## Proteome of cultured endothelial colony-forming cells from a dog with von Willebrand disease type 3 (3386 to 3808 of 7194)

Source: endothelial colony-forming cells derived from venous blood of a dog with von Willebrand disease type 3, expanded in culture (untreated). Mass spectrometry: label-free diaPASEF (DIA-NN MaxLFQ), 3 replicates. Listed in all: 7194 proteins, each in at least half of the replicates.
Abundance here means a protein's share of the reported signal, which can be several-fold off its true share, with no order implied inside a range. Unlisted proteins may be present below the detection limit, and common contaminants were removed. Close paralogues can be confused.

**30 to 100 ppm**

| gene name | protein |
| --- | --- |
| A0A1S7J0A8 | Monocyte differentiation antigen CD14 |
| A0A8C0MCV7 | DNA-directed RNA polymerase subunit beta |
| A0A8C0MJX7 | 5-phosphohydroxy-L-lysine phospho-lyase |
| A0A8C0MP12 | Rho-GAP domain-containing protein |
| A0A8C0NPC8 | Unconventional myosin-IXa |
| A0A8C0NSH0 | G-rich sequence factor 1 |
| A0A8C0P6B0 | Copper transport protein ATOX1 |
| A0A8C0PM18 | Supervillin |
| AACS | Acetoacetyl-CoA synthetase |
| ABCC4 | Multidrug resistance-associated protein 4 |
| ABHD17B | Alpha/beta hydrolase domain-containing protein 17B |
| ABLIM1 | Actin binding LIM protein 1 |
| ACADSB | Short/branched chain specific acyl-CoA dehydrogenase, mitochondrial |
| ACSL1 | Long-chain-fatty-acid--CoA ligase |
| ACSL3 | long-chain-fatty-acid--CoA ligase |
| ADD2 | Adducin 2 |
| ADPRH | ADP-ribosylhydrolase ARH1 |
| ADPRS | ADP-ribosylhydrolase ARH3 |
| AFAP1 | Actin filament-associated protein 1 |
| AGFG2 | ArfGAP with FG repeats 2 |
| AGMO | Alkylglycerol monooxygenase |
| AIF1L | Allograft inflammatory factor 1 |
| AIFM3 | AIF family member 3 |
| AKAP10 | A-kinase anchor protein 10, mitochondrial |
| ANKRD23 | Ankyrin repeat domain 39 |
| AP1S2 | Adaptor related protein complex 1 subunit sigma 2 |
| APLP2 | Amyloid beta precursor like protein 2 |
| AQR | RNA helicase aquarius |
| ARGLU1 | Arginine and glutamate rich 1 |
| ARHGAP31 | Rho GTPase activating protein 31 |
| ARHGEF10 | Rho guanine nucleotide exchange factor 10 |
| ARHGEF18 | Rho/Rac guanine nucleotide exchange factor 18 |
| ARHGEF28 | Rho guanine nucleotide exchange factor 28 |
| ARHGEF40 | Rho guanine nucleotide exchange factor 40 |
| ARMCX3 | Armadillo repeat-containing X-linked protein 3 |
| ARMT1 | Sugar phosphate phosphatase |
| ASMTL | Acetylserotonin O-methyltransferase like |
| ATAD3A | ATPase family AAA domain containing 3A |
| ATG5 | Autophagy protein 5 |
| ATG7 | Ubiquitin-like modifier-activating enzyme ATG7 |
| ATP10D | Phospholipid-transporting ATPase |
| ATP1B1 | Sodium/potassium-transporting ATPase subunit beta |
| ATP6AP1 | ATPase H+ transporting accessory protein 1 |
| ATP6V1D | V-type proton ATPase subunit D |
| ATXN2 | Ataxin 2 |
| ATXN3 | ubiquitinyl hydrolase 1 |
| B3GAT3 | Galactosylgalactosylxylosylprotein 3-beta-glucuronosyltransferase |
| BABAM1 | BRISC and BRCA1-A complex member 1 |
| BAG4 | DDHD domain containing 2 |
| BCL2L1 | Bcl-2-like protein 1 |
| BCO2 | 6-pyruvoyl tetrahydrobiopterin synthase |
| BET1L | BET1-like protein |
| BMX | Tyrosine-protein kinase |
| BPHL | Biphenyl hydrolase like |
| C1GALT1 | Glycoprotein-N-acetylgalactosamine 3-beta-galactosyltransferase 1 |
| CAAP1 | Caspase activity and apoptosis inhibitor 1 |
| CAB39L | Calcium binding protein 39 like |
| CAMK2G | calcium/calmodulin-dependent protein kinase |
| CAMSAP2 | Calmodulin regulated spectrin associated protein family member 2 |
| CAPN7 | Calpain-7 |
| CASP2 | Caspase-2 |
| CBFB | Core-binding factor subunit beta |
| CCDC90B | Coiled-coil domain containing 90B |
| CCDC91 | Coiled-coil domain containing 91 |
| CCN1 | CCN family member 1 |
| CCNYL1 | Cyclin Y like 1 |
| CDK1 | Cyclin dependent kinase 1 |
| CDK12 | Cyclin-dependent kinase 12 |
| CDK5 | Cyclin-dependent kinase 5 |
| CDK5RAP3 | CDK5 regulatory subunit associated protein 3 |
| CDK7 | Cyclin-dependent kinase 7 |
| CDK9 | Cyclin-dependent kinase 9 |
| CDKN2AIP | CDKN2A interacting protein |
| CEL | Bile salt-activated lipase |
| CERT1 | Ceramide transfer protein |
| CGGBP1 | CGG triplet repeat binding protein 1 |
| CIAO1 | Probable cytosolic iron-sulfur protein assembly protein CIAO1 |
| CIAO2A | Cytosolic iron-sulfur assembly component 2A |
| CLASP1 | Cytoplasmic linker associated protein 1 |
| CLP1 | Polyribonucleotide 5'-hydroxyl-kinase Clp1 |
| CLYBL | Citramalyl-CoA lyase, mitochondrial |
| CNOT3 | CCR4-NOT transcription complex subunit 3 |
| COG1 | Conserved oligomeric Golgi complex subunit 1 |
| COG5 | Conserved oligomeric Golgi complex subunit 5 |
| COMMD1 | COMM domain-containing protein 1 |
| COMMD10 | COMM domain containing 10 |
| COMMD4 | COMM domain containing 4 |
| COMMD6 | COMM domain-containing protein 6 |
| COPG2 | Coatomer subunit gamma |
| COPS7B | COP9 signalosome subunit 7B |
| COX15 | Cytochrome c oxidase assembly homolog COX15 |
| COX7A2L | Cytochrome c oxidase subunit 7A2-like, mitochondrial |
| CPSF1 | Cleavage and polyadenylation specificity factor subunit 1 |
| CPTP | Ceramide-1-phosphate transfer protein |
| CRNKL1 | Crooked neck-like protein 1 |
| CROT | Peroxisomal carnitine O-octanoyltransferase |
| CSTF2 | Cleavage stimulation factor subunit 2 |
| CWC15 | Spliceosome-associated protein CWC15 homolog |
| CYP51A1 | Lanosterol 14-alpha demethylase |
| DBT | Dihydrolipoamide acetyltransferase component of pyruvate dehydrogenase complex |
| DCAF1 | DDB1- and CUL4-associated factor 1 |
| DCPS | m7GpppX diphosphatase |
| DCTN6 | Dynactin subunit 6 |
| DCUN1D1 | DCN1-like protein |
| DDRGK1 | DDRGK domain-containing protein 1 |
| DENND10 | DENN domain containing 10 |
| DFFB | DNA fragmentation factor subunit beta |
| DICER1 | Endoribonuclease Dicer |
| DIS3 | Exosome complex exonuclease RRP44 |
| DLGAP4 | DLG associated protein 4 |
| DMD | Dystrophin |
| DNAJC2 | DnaJ homolog subfamily C member 2 |
| DNAJC21 | DnaJ homolog subfamily C member 21 |
| DNPEP | Aspartyl aminopeptidase |
| DPP9 | dipeptidyl-peptidase IV |
| DTD1 | D-aminoacyl-tRNA deacylase |
| EEFSEC | Eukaryotic elongation factor, selenocysteine-tRNA specific |
| EGLN1 | hypoxia-inducible factor-proline dioxygenase |
| EIF2B4 | Translation initiation factor eIF2B subunit delta |
| ELP1 | Elongator complex protein 1 |
| EMC6 | ER membrane protein complex subunit 6 |
| ENPP4 | Bis(5'-adenosyl)-triphosphatase ENPP4 |
| EPB41L2 | Protein 4.1 |
| EPM2AIP1 | EPM2A interacting protein 1 |
| ERI3 | ERI1 exoribonuclease 3 |
| ERLEC1 | Endoplasmic reticulum lectin |
| EVL | Ena/VASP-like protein |
| EXOSC1 | Exosome complex component CSL4 |
| EXOSC5 | Exosome complex component RRP46 |
| FAF1 | Fas associated factor 1 |
| FAM171A2 | Family with sequence similarity 171 member A2 |
| FAR1 | Fatty acyl-CoA reductase |
| FBXL8 | F-box/LRR-repeat protein 8 |
| FBXO38 | F-box protein 38 |
| FBXO44 | F-box protein 44 |
| FDX1 | Adrenal ferredoxin |
| FECH | Ferrochelatase |
| FKBP15 | peptidylprolyl isomerase |
| FUCA2 | Alpha-L-fucosidase |
| GABPA | GA-binding protein alpha chain |
| GATAD2B | GATA zinc finger domain containing 2B |
| GDPD1 | Glycerophosphodiester phosphodiesterase domain containing 1 |
| GEMIN6 | Gem-associated protein 6 |
| GGCT | Gamma-glutamylcyclotransferase |
| GGT5 | Glutathione hydrolase 5 proenzyme |
| GIGYF2 | GRB10 interacting GYF protein 2 |
| GIT2 | GIT ArfGAP 2 |
| GLUL | Glutamine synthetase |
| GNL2 | Nucleolar GTP-binding protein 2 |
| GORAB | RAB6-interacting golgin |
| GOSR1 | Golgi SNAP receptor complex member 1 |
| GPHN | Gephyrin |
| GSDMD | Gasdermin D |
| GSKIP | GSK3B interacting protein |
| H1-0 | Histone H1.0 |
| HACE1 | E3 ubiquitin-protein ligase HACE1 |
| HAGH | Hydroxyacylglutathione hydrolase, mitochondrial |
| HERC2 | E3 ubiquitin-protein ligase HERC2 |
| HGH1 | Protein HGH1 homolog |
| HIKESHI | Protein Hikeshi |
| HMBS | Porphobilinogen deaminase |
| HSPA13 | Heat shock 70 kDa protein 13 |
| HSPB6 | Heat shock protein beta-6 |
| IFFO2 | Intermediate filament family orphan 2 |
| IKBKB | Inhibitor of nuclear factor kappa-B kinase subunit beta |
| INTS10 | Integrator complex subunit 10 |
| INTS13 | Integrator complex subunit 13 |
| IQGAP2 | IQ motif containing GTPase activating protein 2 |
| IRAK3 | Interleukin 1 receptor associated kinase 3 |
| IRF3 | Interferon regulatory factor 3 |
| IRGQ | Immunity related GTPase Q |
| ISCA1 | Iron-sulfur cluster assembly 1 homolog, mitochondrial |
| ISCA2 | Iron-sulfur cluster assembly 2 homolog, mitochondrial |
| ITCH | E3 ubiquitin-protein ligase |
| ITGA1 | Integrin alpha-1 |
| ITSN1 | Intersectin-1 |
| JAK2 | Tyrosine-protein kinase |
| LAMB2 | Laminin subunit beta-2 |
| LARP4 | La ribonucleoprotein 4 |
| LDAH | Lipid droplet-associated hydrolase |
| LEO1 | RNA polymerase-associated protein LEO1 |
| LIMD1 | LIM domain-containing protein 1 |
| LIN7C | Protein lin-7 homolog |
| LMF2 | Lipase maturation factor |
| LNPEP | Leucyl-cystinyl aminopeptidase |
| LOC100855634 | Hemoglobin subunit zeta |
| LOC111092404 | DNA-directed RNA polymerases I and III subunit RPAC2 |
| LOC119871774 | SWI/SNF-related matrix-associated actin-dependent regulator of chromatin subfamily E member 1 |
| LOC119873261 | Zinc finger C3HC-type containing 1 |
| LOC119877015 | Guanine nucleotide-binding protein subunit gamma |
| LOC119877841 | Nuclear cap-binding protein subunit 2 |
| LOC119878063 | G-patch domain and KOW motifs-containing protein |
| LOC476784 | UBC core domain-containing protein |
| LOC478089 | General transcription factor IIH subunit |
| LOC608697 | 2-hydroxyacyl-CoA lyase |
| LRCH1 | Leucine rich repeats and calponin homology domain containing 1 |
| LRRK2 | Leucine-rich repeat serine/threonine-protein kinase 2 |
| LSM14A | LSM14A mRNA processing body assembly factor |
| LYZ | lysozyme |
| LZTFL1 | Leucine zipper transcription factor-like protein 1 |
| MAK16 | Protein MAK16 homolog |
| MAP3K7 | Mitogen-activated protein kinase kinase kinase 7 |
| MAPKAPK2 | non-specific serine/threonine protein kinase |
| MCC | MCC regulator of WNT signaling pathway |
| MCM3AP | Germinal-center associated nuclear protein |
| MCUR1 | Mitochondrial calcium uniporter regulator 1 |
| MED23 | Mediator of RNA polymerase II transcription subunit 23 |
| MEOX2 | Mesenchyme homeobox 2 |
| METAP2 | Methionine aminopeptidase 2 |
| METTL26 | Methyltransferase-like 26 |
| MFF | Mitochondrial fission factor |
| MFN2 | Mitofusin 2 |
| MGAT2 | Alpha-1,6-mannosyl-glycoprotein 2-beta-N-acetylglucosaminyltransferase |
| MGAT4B | Alpha-1,3-mannosyl-glycoprotein 4-beta-N-acetylglucosaminyltransferase B |
| MICALL1 | DNA-directed RNA polymerases I, II, and III subunit RPABC2 |
| MICALL2 | MICAL like 2 |
| MLEC | Malectin |
| MPZL1 | Myelin protein zero like 1 |
| MRE11 | Double-strand break repair protein |
| MRPL20 | Large ribosomal subunit protein bL20m |
| MRPL24 | Large ribosomal subunit protein uL24m |
| MRPL28 | Large ribosomal subunit protein bL28m |
| MRPL33 | Large ribosomal subunit protein bL33m |
| MRPL53 | Large ribosomal subunit protein mL53 |
| MRPS18C | Small ribosomal subunit protein bS18m |
| MRPS28 | Mitochondrial ribosomal protein S28 |
| MSANTD2 | Myb/SANT DNA binding domain containing 2 |
| MSH2 | DNA mismatch repair protein |
| MTCL2 | Microtubule crosslinking factor 2 |
| MTG1 | Mitochondrial ribosome-associated GTPase 1 |
| MTHFD2 | Methenyltetrahydrofolate cyclohydrolase |
| MTMR2 | Phosphatidylinositol-3,5-bisphosphate 3-phosphatase MTMR2 |
| MVB12A | Multivesicular body subunit 12A |
| MYD88 | Myeloid differentiation primary response protein MyD88 |
| MYO18A | Unconventional myosin-XVIIIa |
| MYO3A | non-specific serine/threonine protein kinase |
| MYO9B | Myosin IXB |
| NBN | Nibrin |
| NCAPH | Condensin complex subunit 2 |
| ND1 | NADH-ubiquinone oxidoreductase chain 1 |
| ND5 | NADH-ubiquinone oxidoreductase chain 5 |
| NDC1 | Nucleoporin NDC1 |
| NDUFA11 | NADH dehydrogenase [ubiquinone] 1 alpha subcomplex subunit 11 |
| NDUFAF3 | NADH dehydrogenase [ubiquinone] 1 alpha subcomplex assembly factor 3 |
| NDUFAF4 | NADH dehydrogenase [ubiquinone] 1 alpha subcomplex assembly factor 4 |
| NEMF | Ribosome quality control complex subunit NEMF |
| NINJ1 | Ninjurin 1 |
| NMRAL1 | NmrA-like family domain-containing protein 1 |
| NOC4L | Nucleolar complex associated 4 homolog |
| NOP53 | Ribosome biogenesis protein NOP53 |
| NPL | N-acetylneuraminate lyase |
| NPR2 | Guanylate cyclase |
| NT5DC1 | 5'-nucleotidase domain-containing protein 1 |
| NUDT3 | diphosphoinositol-polyphosphate diphosphatase |
| NUP43 | Nucleoporin 43 |
| NUP50 | Nuclear pore complex protein Nup50 |
| NXF1 | Nuclear RNA export factor 1 |
| OAS1 | 2'-5' oligoadenylate synthase |
| OGFR | Opioid growth factor receptor |
| OXR1 | Oxidation resistance protein 1 |
| PACS1 | Phosphofurin acidic cluster sorting protein 1 |
| PAK3 | Serine/threonine-protein kinase PAK 3 |
| PAMR1 | Inactive serine protease PAMR1 |
| PARP4 | Poly [ADP-ribose] polymerase |
| PBK | PDZ binding kinase |
| PDE12 | 2',5'-phosphodiesterase 12 |
| PDS5A | PDS5 cohesin associated factor A |
| PDZD8 | PDZ domain-containing protein 8 |
| PGM2L1 | Phosphoglucomutase 2 like 1 |
| PHAX | Phosphorylated adapter RNA export protein |
| PI4K2A | Phosphatidylinositol 4-kinase type 2 |
| PIGU | Phosphatidylinositol glycan anchor biosynthesis class U |
| PIGX | Phosphatidylinositol-glycan biosynthesis class X protein |
| PIH1D1 | PIH1 domain-containing protein 1 |
| PIK3R4 | Phosphoinositide 3-kinase regulatory subunit 4 |
| PIP4K2A | Phosphatidylinositol 5-phosphate 4-kinase type-2 alpha |
| PLEKHA1 | Pleckstrin homology domain containing A1 |
| PLXNB2 | Plexin-B2 |
| PNKP | Bifunctional polynucleotide phosphatase/kinase |
| POLA1 | DNA polymerase |
| PPP1R11 | E3 ubiquitin-protein ligase PPP1R11 |
| PPP1R2 | Protein phosphatase 1 regulatory inhibitor subunit 2 |
| PPP2R5C | Serine/threonine-protein phosphatase 2A 56 kDa regulatory subunit |
| PPP2R5E | Serine/threonine-protein phosphatase 2A 56 kDa regulatory subunit |
| PPP5C | Serine/threonine-protein phosphatase |
| PREPL | Prolyl endopeptidase |
| PRKCH | Protein kinase C eta type |
| PRP4K | Serine/threonine-protein kinase PRP4 homolog |
| PRPF38A | Pre-mRNA-splicing factor 38A |
| PRPSAP2 | Phosphoribosyl pyrophosphate synthase-associated protein 2 |
| PRRC2B | Proline rich coiled-coil 2B |
| PRUNE1 | Exopolyphosphatase PRUNE1 |
| PSMG2 | Proteasome assembly chaperone 2 |
| PTGR2 | Prostaglandin reductase 2 |
| PTPN2 | Tyrosine-protein phosphatase non-receptor type |
| PUM1 | Pumilio homolog 1 |
| PUM2 | Pumilio RNA binding family member 2 |
| PURB | Purine rich element binding protein B |
| PYGO2 | Pygopus family PHD finger 2 |
| RABEP2 | Rab GTPase-binding effector protein 2 |
| RABIF | Guanine nucleotide exchange factor MSS4 |
| RAPGEF6 | Rap guanine nucleotide exchange factor 6 |
| RBM10 | RNA-binding protein 10 |
| RBSN | Rabenosyn, RAB effector |
| RECQL | ATP-dependent DNA helicase |
| REEP3 | Receptor expression-enhancing protein |
| RIMOC1 | RAB7A interacting MON1-CCZ1 complex subunit 1 |
| RIN1 | Ras and Rab interactor 1 |
| RNF126 | E3 ubiquitin-protein ligase RNF126 |
| RPL22L1 | Ribosomal protein L22 like 1 |
| RPP38 | Ribonuclease P/MRP subunit p38 |
| RPP40 | Ribonuclease P/MRP subunit p40 |
| RPRD1A | Regulation of nuclear pre-mRNA domain-containing protein |
| RRP1B | Ribosomal RNA processing 1B |
| RRP7 | Ribosomal RNA-processing protein 7 homolog A |
| SACM1L | Phosphatidylinositol-3-phosphatase SAC1 |
| SART1 | Spliceosome associated factor 1, recruiter of U4/U6.U5 tri-snRNP |
| SBF1 | SET binding factor 1 |
| SBF2 | SET binding factor 2 |
| SCAMP2 | Secretory carrier-associated membrane protein |
| SCCPDH | Saccharopine dehydrogenase-like oxidoreductase |
| SCYL1 | N-terminal kinase-like protein |
| SCYL3 | Protein-associating with the carboxyl-terminal domain of ezrin |
| SDF2L1 | Stromal cell derived factor 2 like 1 |
| SEC14L1 | SEC14-like protein 1 |
| SEL1L | Protein sel-1 homolog 1 |
| SEPSECS | O-phosphoseryl-tRNA(Sec) selenium transferase |
| SERINC1 | Serine incorporator 1 |
| SETD1B | [histone H3]-lysine(4) N-methyltransferase |
| SETD3 | protein-histidine N-methyltransferase |
| SGSH | N-sulfoglucosamine sulfohydrolase |
| SIPA1 | Signal-induced proliferation-associated protein 1 |
| SIRPA | Signal regulatory protein alpha |
| SLAIN2 | SLAIN motif family member 2 |
| SLC35C1 | Solute carrier family 35 member C1 |
| SLC35E1 | Sugar phosphate transporter domain-containing protein |
| SLC39A10 | Solute carrier family 39 member 10 |
| SLIRP | SRA stem-loop-interacting RNA-binding protein, mitochondrial |
| SMARCA2 | SWI/SNF related BAF chromatin remodeling complex subunit ATPase 2 |
| SMG8 | Nonsense-mediated mRNA decay factor SMG8 |
| SMNDC1 | Survival of motor neuron-related-splicing factor 30 |
| SNF8 | Vacuolar-sorting protein SNF8 |
| SNX17 | Sorting nexin-17 |
| SORBS2 | Sorbin and SH3 domain containing 2 |
| SPAG7 | Sperm-associated antigen 7 |
| SPATS2L | Spermatosis associated serine rich 2 like |
| SPPL2A | Signal peptide peptidase-like 2A |
| SRGAP2 | SLIT-ROBO Rho GTPase-activating protein 2 |
| SSU72 | RNA polymerase II subunit A C-terminal domain phosphatase SSU72 |
| ST3GAL6 | Type 2 lactosamine alpha-2,3-sialyltransferase |
| STAG2 | Cohesin subunit SA |
| STEAP1 | STEAP family member 1 |
| STK10 | non-specific serine/threonine protein kinase |
| STK11 | Serine/threonine-protein kinase STK11 |
| STUB1 | E3 ubiquitin-protein ligase CHIP |
| SYPL1 | Synaptophysin like 1 |
| SYTL4 | Synaptotagmin-like protein 4 |
| TBCEL | Tubulin-specific chaperone cofactor E-like protein |
| TBL1XR1 | F-box-like/WD repeat-containing protein TBL1XR1 |
| TBPL1 | TATA box-binding protein-like 1 |
| TCOF1 | Treacle ribosome biosis factor 1 |
| TEX264 | Testis expressed 264, ER-phagy receptor |
| THOC1 | THO complex subunit 1 |
| THOC5 | THO complex subunit 5 |
| TLE3 | TLE family member 3, transcriptional corepressor |
| TM9SF1 | Transmembrane 9 superfamily member |
| TMED1 | Transmembrane p24 trafficking protein 1 |
| TMEM115 | Transmembrane protein 115 |
| TMEM201 | Transmembrane protein 201 |
| TMEM63A | Transmembrane protein 63A |
| TMEM70 | Transmembrane protein 70 |
| TNFAIP3 | ubiquitinyl hydrolase 1 |
| TNFAIP8 | Tumor necrosis factor alpha-induced protein 8 |
| TNFRSF1A | TNF receptor superfamily member 1A |
| TNPO2 | Transportin 2 |
| TOM1 | Target of myb1 membrane trafficking protein |
| TOP2A | DNA topoisomerase 2 |
| TOR1A | Torsin |
| TPK1 | Thiamin pyrophosphokinase 1 |
| TRAM1 | Translocating chain-associated membrane protein 1 |
| TRIM47 | E3 ubiquitin-protein ligase TRIM47 |
| TRIP13 | Pachytene checkpoint protein 2 homolog |
| TRPM4 | Transient receptor potential cation channel subfamily M member 4 |
| TRRAP | Transformation/transcription domain associated protein |
| TUBB1 | Tubulin beta chain |
| TUBGCP4 | Gamma-tubulin complex component |
| TXNIP | Thioredoxin-interacting protein |
| TXNL4A | Thioredoxin-like protein |
| UBE2F | E2 NEDD8-conjugating enzyme |
| UBE2G1 | Ubiquitin-conjugating enzyme E2 G1 |
| UBE2G2 | Ubiquitin-conjugating enzyme E2 G2 |
| UBE2J1 | Ubiquitin-conjugating enzyme E2 J1 |
| UBE4B | Ubiquitin conjugation factor E4 |
| UBR1 | E3 ubiquitin-protein ligase |
| UBXN6 | UBX domain-containing protein 6 |
| UBXN7 | UBX domain-containing protein 7 |
| UCKL1 | Uridine-cytidine kinase |
| UNC45A | Protein unc-45 homolog A |
| UROS | Uroporphyrinogen-III synthase |
| USP15 | Ubiquitin carboxyl-terminal hydrolase |
| UTP14A | UTP14A small subunit processome component |
| VCPIP1 | Deubiquitinating protein VCPIP1 |
| VMP1 | Vacuole membrane protein 1 |
| VPS26B | VPS26 retromer complex component B |
| VPS4A | vesicle-fusing ATPase |
| VTI1A | Vesicle transport through interaction with t-SNAREs homolog 1A |
| WASHC3 | WASH complex subunit 3 |
| WDR18 | WD repeat-containing protein 18 |
| WDR5 | WD repeat domain 5 |
| WDR77 | Methylosome protein WDR77 |
| WNK1 | non-specific serine/threonine protein kinase |
| XDH | Xanthine dehydrogenase/oxidase |
| XPO6 | Exportin-6 |
| YAP1 | Yes1 associated transcriptional regulator |
| YTHDC1 | YTH domain-containing family protein |
| YY1 | YY1 transcription factor |
| ZBTB7A | Zinc finger and BTB domain-containing protein 7A |
| ZC3H7B | Zinc finger CCCH-type containing 7B |
| ZC3HAV1 | Zinc finger CCCH-type containing, antiviral 1 |
| ZFHX3 | Zinc finger homeobox protein 3 |
| ZHX2 | Zinc fingers and homeoboxes protein 2 |
| ZNF521 | Zinc finger protein 521 |
| ZNF609 | Zinc finger protein 609 |